**Chlamydomonas reinhardtii CHLRE_14g608800v5, Chlorophyll b reductase**

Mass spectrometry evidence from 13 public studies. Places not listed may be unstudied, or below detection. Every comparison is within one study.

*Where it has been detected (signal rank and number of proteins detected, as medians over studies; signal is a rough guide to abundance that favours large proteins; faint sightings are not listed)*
  cultured cells: no. 1400 of 2900 (12 studies, middle half 940 to 1600)

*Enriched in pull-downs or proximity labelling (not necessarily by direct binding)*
  anti-HA pull-downs of plastid ribosomes (uL5c-HA) from Chlamydomonas reinhardtii CC-1690 cells vs anti-HA pull-downs from Chlamydomonas reinhardtii CC-1690 cells without HA-tagged protein | uL5c-HA pull-down vs untagged control, both after 15 min at 40 °C | quantified only in L5-HA 15 min heat (n=3)
  anti-HA pull-downs of plastid ribosomes (uL5c-HA) from Chlamydomonas reinhardtii CC-1690 cells vs anti-HA pull-downs from Chlamydomonas reinhardtii CC-1690 cells without HA-tagged protein | uL5c-HA pull-down vs untagged control, both after 180 min at 40 °C | quantified only in L5-HA 180 min heat (n=3)